Proteins of mature cotton (Gossypium hirsutum) pollen developed at control temperature [1-202 of 810]

Mature pollen grains were collected from cotton plants (cv. Sicot 71) whose flowers had been tagged at the binucleate microspore stage and kept at the control temperature of 28 °C. Proteins were identified and quantified by label-free shotgun LC-MS/MS. This material is the unheated reference for a study of how brief heat exposure during pollen development affects the pollen proteome.

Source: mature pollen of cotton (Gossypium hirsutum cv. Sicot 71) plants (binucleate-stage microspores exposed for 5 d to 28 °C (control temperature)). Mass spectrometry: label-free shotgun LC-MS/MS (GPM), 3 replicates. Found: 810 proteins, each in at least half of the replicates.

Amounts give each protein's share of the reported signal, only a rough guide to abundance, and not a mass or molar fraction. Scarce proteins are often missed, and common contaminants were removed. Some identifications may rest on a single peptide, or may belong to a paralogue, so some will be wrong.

Rank	Gene or accession	Description	Amount (%)	Detected in
1	LOC107942382	polygalacturonase-like {ECO:0000313	9.4	3/3
2	A0A1U8MXG3	polygalacturonase-like {ECO:0000313	6.9	3/3
3	G9	Polygalacturonase	5.6	3/3
4	LOC121224284	Pectinesterase {ECO:0000256	4.5	3/3
5	LOC107942090	polygalacturonase {ECO:0000313	4.3	2/3
6	A0A1U8P4Z9	Pectinesterase {ECO:0000256	3.4	3/3
7	A0A1U8HIV5	polygalacturonase-like {ECO:0000313	2.9	2/3
8	A0A1U8HMZ7	polygalacturonase-like {ECO:0000313	2.2	2/3
9	LOC107933993	polygalacturonase-like {ECO:0000313	2.1	3/3
10	A0A1U8NUI5	polygalacturonase-like {ECO:0000313	1.9	3/3
11	O81221	Actin	1.9	3/3
12	LOC107899682	Actin 17-D {ECO:0000313	1.7	3/3
13	A0A1U8I5C1	actin-like {ECO:0000313	1.7	3/3
14	LOC107939409	actin-100 {ECO:0000313	1.6	3/3
15	LOC107943635	actin-like {ECO:0000313	1.5	3/3
16	LOC107958013	actin-like {ECO:0000313	1.4	2/3
17	LOC107939483	WSC domain-containing protein ARB_07867-like {ECO:0000313	1.4	3/3
18	LOC107932825	WSC domain-containing protein ARB_07867-like {ECO:0000313	1.3	3/3
19	LOC107932824	WSC domain-containing protein ARB_07867-like {ECO:0000313	1.3	3/3
20	LOC107939482	WSC domain-containing protein ARB_07867-like {ECO:0000313	1.2	3/3
21	ACT11	Actin {ECO:0000313	1.1	2/3
22	LOC107959435	actin-7-like {ECO:0000313	1.1	2/3
23	LOC107939935	actin-like {ECO:0000313	0.96	2/3
24	AS1	AS1	0.89	3/3
25	A0A1U8N2C7	L-ascorbate oxidase homolog {ECO:0000313	0.89	3/3
26	LOC107942900	anther-specific protein LAT52-like {ECO:0000313	0.87	3/3
27	LOC107961143	anther-specific protein LAT52-like {ECO:0000313	0.86	3/3
28	LOC107923683	exopolygalacturonase-like {ECO:0000313	0.81	3/3
29	LOC107942800	L-ascorbate oxidase homolog {ECO:0000313	0.7	3/3
30	LOC107911406	luminal-binding protein 5-like {ECO:0000313	0.64	3/3
31	LOC107939966	Pectate lyase {ECO:0000256	0.55	3/3
32	A0A1U8NWG6	polygalacturonase-like isoform X1 {ECO:0000313	0.48	2/3
33	A0A1U8MPY3	Pectate lyase {ECO:0000256	0.47	3/3
34	LOC107961212	Pectinesterase {ECO:0000256	0.47	3/3
35	LOC107939480	WSC domain-containing protein ARB_07867-like {ECO:0000313	0.47	3/3
36	LOC107950133	Luminal binding protein {ECO:0000313	0.46	3/3
37	LOC107946640	Pectinesterase {ECO:0000256	0.46	3/3
38	LOC107932819	WSC domain-containing protein ARB_07867-like {ECO:0000313	0.45	3/3
39	LOC107924068	luminal-binding protein 5-like {ECO:0000313	0.44	3/3
40	LOC107904512	luminal-binding protein 5-like {ECO:0000313	0.43	3/3
41	LOC107952958	L-ascorbate peroxidase 1, cytosolic-like {ECO:0000313	0.41	3/3
42	LOC107927783	18.1 kDa class I heat shock protein-like {ECO:0000313	0.34	3/3
43	LOC107932508	Beta-galactosidase {ECO:0000256	0.34	3/3
44	LOC107947406	Beta-galactosidase {ECO:0000256	0.34	3/3
45	LOC107901434	UDP-arabinopyranose mutase 1-like {ECO:0000313	0.33	3/3
46	LOC107892005	UDP-arabinopyranose mutase 1 {ECO:0000313	0.33	3/3
47	LOC107926571	Glyceraldehyde-3-phosphate dehydrogenase {ECO:0000256	0.32	3/3
48	LOC107903112	peamaclein-like {ECO:0000313	0.32	3/3
49	UGP1	UTP--glucose-1-phosphate uridylyltransferase {ECO:0000256	0.3	3/3
50	LOC107929064	Pectinesterase inhibitor domain-containing protein	0.3	3/3
51	LOC107904515	luminal-binding protein 5-like {ECO:0000313	0.3	2/3
52	A0A1U8IPN0	ATP synthase subunit beta {ECO:0000256	0.3	3/3
53	LOC107911757	Glyceraldehyde-3-phosphate dehydrogenase {ECO:0000256	0.29	3/3
54	LOC107950250	heat shock cognate 70 kDa protein 2-like {ECO:0000313	0.28	3/3
55	LOC107963928	glutelin type-A 1-like {ECO:0000313	0.27	3/3
56	LOC107950292	glutelin type-A 1-like {ECO:0000313	0.27	3/3
57	PRF	Profilin {ECO:0000256	0.27	3/3
58	LOC107888701	Glyceraldehyde-3-phosphate dehydrogenase {ECO:0000256	0.25	2/3
59	LOC107892188	Glyceraldehyde-3-phosphate dehydrogenase {ECO:0000256	0.24	2/3
60	LOC107885944	heat shock cognate 70 kDa protein 2-like {ECO:0000313	0.24	3/3
61	LOC107905355	enolase-like {ECO:0000313	0.23	3/3
62	LOC107893772	5-methyltetrahydropteroyltriglutamate-- homocysteine methyltransferase-like {ECO:0000313	0.23	3/3
63	LOC107957019	Glyceraldehyde-3-phosphate dehydrogenase {ECO:0000256	0.23	3/3
64	LOC107886513	Glyceraldehyde-3-phosphate dehydrogenase {ECO:0000256	0.21	3/3
65	LOC107924606	Glyceraldehyde-3-phosphate dehydrogenase {ECO:0000256	0.21	3/3
66	LOC107936912	polygalacturonase-like isoform X1 {ECO:0000313	0.2	3/3
67	LOC107908720	enolase-like {ECO:0000313	0.19	3/3
68	LOC107925844	probable fructokinase-5 {ECO:0000313	0.18	3/3
69	LOC107951335	Pectate lyase {ECO:0000256	0.16	3/3
70	LOC107940419	5-methyltetrahydropteroyltriglutamate-- homocysteine methyltransferase-like {ECO:0000313	0.14	3/3
71	LOC107911294	exopolygalacturonase-like {ECO:0000313	0.14	3/3
72	LOC107937370	late embryogenesis abundant protein 2 {ECO:0000313	0.14	3/3
73	A0A1U8ICR1	Glyceraldehyde-3-phosphate dehydrogenase {ECO:0000256	0.14	3/3
74	LOC107921914	Peroxidase {ECO:0000256	0.14	3/3
75	LOC107917864	Phosphoglycerate kinase {ECO:0000256	0.14	3/3
76	LOC107922096	Phosphoglycerate kinase {ECO:0000256	0.13	3/3
77	LOC107925625	pectinesterase inhibitor-like {ECO:0000313	0.13	3/3
78	LOC107905325	alpha carbonic anhydrase 7-like {ECO:0000313	0.13	3/3
79	A0A1U8PW33	Profilin {ECO:0000256	0.13	3/3
80	LOC107911553	phosphoglucomutase, cytoplasmic-like {ECO:0000313	0.13	3/3
81	LOC107928387	olee1-like protein {ECO:0000313	0.12	3/3
82	LOC107936305	5-methyltetrahydropteroyltriglutamate-- homocysteine methyltransferase-like {ECO:0000313	0.12	2/3
83	A0A1U8I363	enolase-like {ECO:0000313	0.12	3/3
84	LOC107959311	ADP,ATP carrier protein 1, mitochondrial-like {ECO:0000313	0.12	3/3
85	LOC107943217	pectinesterase inhibitor-like {ECO:0000313	0.12	3/3
86	LOC107905363	Fructose-bisphosphate aldolase {ECO:0000256	0.12	3/3
87	LOC107962242	14-3-3-like protein {ECO:0000313	0.12	3/3
88	LOC107922638	14-3-3-like protein {ECO:0000313	0.12	3/3
89	LOC107909181	olee1-like protein {ECO:0000313	0.11	3/3
90	A0A1U8P7U7	pollen-specific leucine-rich repeat extensin-like protein 4 {ECO:0000313	0.11	3/3
91	LOC107911329	late embryogenesis abundant protein 2-like {ECO:0000313	0.1	3/3
92	LOC107946174	ADP,ATP carrier protein 3, mitochondrial {ECO:0000313	0.1	2/3
93	A0A1U8MK71	soluble inorganic pyrophosphatase 1-like {ECO:0000313	0.1	3/3
94	LOC107918803	UDP-glucose 6-dehydrogenase {ECO:0000256	0.1	2/3
95	LOC107952658	UDP-arabinopyranose mutase 1-like {ECO:0000313	0.097	3/3
96	LOC107899428	Fructose-bisphosphate aldolase {ECO:0000256	0.094	3/3
97	LOC107912923	glutelin type-B 5-like {ECO:0000313	0.091	3/3
98	atp1	ATP synthase subunit alpha {ECO:0000256	0.09	3/3
99	LOC107903665	Malate dehydrogenase {ECO:0000256	0.085	3/3
100	LOC107923180	aspartyl protease family protein 2-like {ECO:0000313	0.076	3/3
101	LOC107922163	phosphoglucomutase, cytoplasmic isoform X1 {ECO:0000313	0.073	3/3
102	A0A1U8J6G0	Pectinesterase {ECO:0000256	0.072	3/3
103	LOC107927473	2,3-bisphosphoglycerate-independent phosphoglycerate mutase-like {ECO:0000313	0.072	3/3
104	LOC107926402	Pectinesterase {ECO:0000256	0.071	3/3
105	A0A1U8K9W3	Serine hydroxymethyltransferase {ECO:0000256	0.071	3/3
106	LOC107934392	major pollen allergen Ole e 10-like {ECO:0000313	0.07	3/3
107	LOC107942897	Glycine-rich RNA-binding protein {ECO:0000313	0.066	3/3
108	LOC107890500	Serine hydroxymethyltransferase {ECO:0000256	0.066	3/3
109	LOC107897737	probable peroxygenase 3 {ECO:0000313	0.066	3/3
110	LOC107931243	S-adenosylmethionine synthase {ECO:0000256	0.066	3/3
111	LOC107896576	14-3-3-like protein GF14 iota {ECO:0000313	0.064	3/3
112	LOC107912459	aspartic proteinase nepenthesin-1-like {ECO:0000313	0.063	3/3
113	LOC107891856	exopolygalacturonase-like {ECO:0000313	0.062	3/3
114	LOC107892841	actin-depolymerizing factor 7 {ECO:0000313	0.06	3/3
115	LOC107951807	Profilin {ECO:0000256	0.06	3/3
116	LOC107905093	14-3-3-like protein {ECO:0000313	0.059	3/3
117	LOC107902893	2,3-bisphosphoglycerate-independent phosphoglycerate mutase {ECO:0000313	0.058	2/3
118	LOC107949400	Guanosine nucleotide diphosphate dissociation inhibitor {ECO:0000256	0.058	3/3
119	LOC107901159	Profilin {ECO:0000256	0.057	3/3
120	LOC107939121	Adenosylhomocysteinase {ECO:0000256	0.056	3/3
121	LOC107908751	S-adenosylmethionine synthase {ECO:0000256	0.056	3/3
122	LOC107890215	actin-depolymerizing factor 7-like {ECO:0000313	0.056	3/3
123	A0A1U8PM91	uncharacterized PE-PGRS family protein PE_PGRS46-like {ECO:0000313	0.054	3/3
124	LOC107908705	monodehydroascorbate reductase {ECO:0000313	0.054	3/3
125	LOC107921145	villin-2-like {ECO:0000313	0.053	3/3
126	LOC107902047	calmodulin-7 {ECO:0000313	0.051	3/3
127	LOC107928818	Peptidyl-prolyl cis-trans isomerase {ECO:0000256	0.051	3/3
128	LOC107892351	Aldose 1-epimerase {ECO:0000256	0.049	3/3
129	LOC107940531	Malate dehydrogenase {ECO:0000256	0.049	3/3
130	LOC107945142	D-3-phosphoglycerate dehydrogenase {ECO:0000256	0.048	3/3
131	LOC107936958	Peptidyl-prolyl cis-trans isomerase {ECO:0000256	0.048	3/3
132	LOC107915349	glucan endo-1,3-beta-glucosidase 8-like {ECO:0000313	0.046	2/3
133	LOC107904676	V-type proton ATPase subunit B 2 {ECO:0000313	0.045	3/3
134	LOC107958445	Plasma membrane ATPase {ECO:0000256	0.045	3/3
135	CVA69.24	V-type proton ATPase catalytic subunit A	0.045	2/3
136	LOC107890877	Glutamate decarboxylase {ECO:0000256	0.044	3/3
137	LOC107934440	Adenosylhomocysteinase {ECO:0000256	0.044	2/3
138	A0A1U8IKU8	glucan endo-1,3-beta-glucosidase 8-like {ECO:0000313	0.043	2/3
139	LOC107933223	Pectinesterase {ECO:0000256	0.043	3/3
140	LOC107951353	2,3-bisphosphoglycerate-independent phosphoglycerate mutase-like {ECO:0000313	0.042	2/3
141	A0A1U8HZ83	adenosine kinase 2 {ECO:0000313	0.041	3/3
142	LOC107930188	probable fructokinase-7 {ECO:0000313	0.041	2/3
143	LOC107888631	Aldose 1-epimerase {ECO:0000256	0.041	3/3
144	A0A1U8LJH0	protein disulfide-isomerase like 2-1-like isoform X1 {ECO:0000313	0.04	2/3
145	A0A1U8KAM7	probable peroxygenase 3 isoform X1 {ECO:0000313	0.039	3/3
146	LOC107940915	Pectinesterase {ECO:0000256	0.039	2/3
147	LOC107947482	Malate dehydrogenase {ECO:0000256	0.038	2/3
148	LOC107947125	nucleoside-diphosphate kinase	0.037	3/3
149	A0A1U8JMT8	NADP-dependent malic enzyme-like {ECO:0000313	0.037	3/3
150	LOC107947460	protein EXORDIUM-like 4 {ECO:0000313	0.035	3/3
151	LOC107951402	Malic enzyme {ECO:0000256	0.035	3/3
152	LOC107903807	Fructose-bisphosphate aldolase {ECO:0000256	0.035	3/3
153	LOC107939266	Peroxidase {ECO:0000256	0.034	3/3
154	LOC107910595	Pectinesterase {ECO:0000256	0.032	3/3
155	LOC107934395	glucan endo-1,3-beta-glucosidase-like {ECO:0000313	0.031	3/3
156	LOC107940778	calmodulin {ECO:0000313	0.031	3/3
157	LOC107945533	ATP synthase subunit O, mitochondrial-like {ECO:0000313	0.03	3/3
158	LOC107952845	UDP-arabinopyranose mutase 1-like {ECO:0000313	0.029	2/3
159	LOC107959985	Fructose-bisphosphate aldolase {ECO:0000256	0.029	3/3
160	LOC107894045	Carboxypeptidase {ECO:0000256	0.029	2/3
161	LOC107944262	Phospholipase D {ECO:0000256	0.029	3/3
162	LOC107955620	phosphoserine aminotransferase 2, chloroplastic-like {ECO:0000313	0.029	3/3
163	LOC107946337	Aconitate hydratase {ECO:0000256	0.028	3/3
164	A0A1U8LLF0	uncharacterized PE-PGRS family protein PE_PGRS54-like {ECO:0000313	0.028	3/3
165	LOC107955090	phosphoserine aminotransferase 2, chloroplastic-like {ECO:0000313	0.028	3/3
166	LOC107934796	ATP synthase subunit O, mitochondrial-like {ECO:0000313	0.027	2/3
167	LOC107908136	Pectinesterase {ECO:0000256	0.027	3/3
168	LOC107887435	14-3-3 protein 6-like {ECO:0000313	0.027	3/3
169	LOC107916701	Peptidyl-prolyl cis-trans isomerase {ECO:0000256	0.027	2/3
170	LOC107887413	Aconitate hydratase {ECO:0000256	0.027	3/3
171	LOC107908352	1-aminocyclopropane-1-carboxylate oxidase 5-like {ECO:0000313	0.026	3/3
172	LOC107898790	14-3-3 protein 6-like {ECO:0000313	0.026	3/3
173	LOC107912451	UDP-glucuronic acid decarboxylase 2-like {ECO:0000313	0.026	3/3
174	LOC107889553	monodehydroascorbate reductase-like {ECO:0000313	0.025	2/3
175	LOC107943924	14-3-3-like protein {ECO:0000313	0.025	3/3
176	LOC107912539	Peptidylprolyl isomerase {ECO:0000256	0.025	3/3
177	LOC107894847	translationally-controlled tumor protein homolog isoform X2 {ECO:0000313	0.024	2/3
178	LOC107932666	elongation factor 2-like {ECO:0000313	0.023	2/3
179	LOC107919071	fumarate hydratase 1, mitochondrial-like {ECO:0000313	0.023	3/3
180	LOC107886319	Pyruvate dehydrogenase E1 component subunit alpha {ECO:0000256	0.022	3/3
181	LOC107888315	40S ribosomal protein S21 {ECO:0000256	0.021	3/3
182	LOC107928468	Pectinesterase inhibitor domain-containing protein	0.021	3/3
183	EF1A6	Elongation factor 1-alpha {ECO:0000256	0.021	2/3
184	LOC107886109	Eukaryotic translation initiation factor 5A {ECO:0000256	0.021	3/3
185	LOC107918892	non-specific lipid-transfer protein-like {ECO:0000313	0.021	3/3
186	LOC107911638	Annexin {ECO:0000256	0.02	3/3
187	LOC107903915	Aconitate hydratase {ECO:0000256	0.02	2/3
188	LOC107893685	UDP-arabinopyranose mutase 1-like {ECO:0000313	0.02	2/3
189	LOC107912108	alpha-1,4-glucan-protein synthase 2-like {ECO:0000313	0.019	3/3
190	LOC107897747	3-ketoacyl-CoA thiolase 2, peroxisomal-like {ECO:0000313	0.019	3/3
191	A0A1U8J893	protein AIG2-like {ECO:0000313	0.019	2/3
192	LOC107953056	fumarate hydratase 1, mitochondrial isoform X1 {ECO:0000313	0.019	3/3
193	LOC107909532	Pyruvate dehydrogenase E1 component subunit beta {ECO:0000256	0.019	3/3
194	LOC107917168	glycine-rich cell wall structural protein-like {ECO:0000313	0.019	3/3
195	LOC107959239	lysosomal beta glucosidase-like {ECO:0000313	0.018	3/3
196	LOC107925660	monodehydroascorbate reductase-like {ECO:0000313	0.018	3/3
197	LOC107890499	Methylenetetrahydrofolate reductase {ECO:0000256	0.018	3/3
198	A0A1U8M696	triosephosphate isomerase, cytosolic {ECO:0000313	0.018	3/3
199	LOC107915059	3-ketoacyl-CoA thiolase 2, peroxisomal {ECO:0000313	0.018	3/3
200	LOC107928204	monodehydroascorbate reductase, seedling isozyme-like {ECO:0000313	0.017	3/3
201	LOC107957976	UDP-glucuronic acid decarboxylase 1-like {ECO:0000313	0.017	3/3
202	LOC107941914	glucan endo-1,3-beta-glucosidase 8-like {ECO:0000313	0.017	3/3

Cell-wall remodelling enzymes dominate the top of the list: polygalacturonases, pectinesterases, pectate lyases and beta-galactosidases, which pollen tubes use to loosen pistil and their own walls. Many actin isoforms, anther-specific LAT52-like proteins and ER luminal-binding (BiP) chaperones follow, all hallmarks of mature pollen. No peptide counts were available, so low-ranked single identifications are less reliable.